## pcyt-2.1, ethanolamine-phosphate cytidylyltransferase in Caenorhabditis elegans

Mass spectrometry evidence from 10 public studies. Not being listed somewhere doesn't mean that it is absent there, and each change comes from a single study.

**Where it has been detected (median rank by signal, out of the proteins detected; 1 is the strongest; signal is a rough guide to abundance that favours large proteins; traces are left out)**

whole organism: rank 1800 of 4800 (4 studies, 890 to 1900)
whole animal: rank 1800 of 4700 (2 studies, 1500 to 2000)
young adult: rank 2000 of 4900 (1 study)
intestine: rank 1300 of 2100 (1 study)

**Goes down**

single whole adult Caenorhabditis elegans worms; adult day 10 vs adult day 5: 1.7-fold (n=10)
insoluble fraction of lysate from non-synchronized hsp-17 deletion Caenorhabditis elegans heated at 37 °C; added Hsp16.2 vs no added chaperone: 2.3-fold (n=4)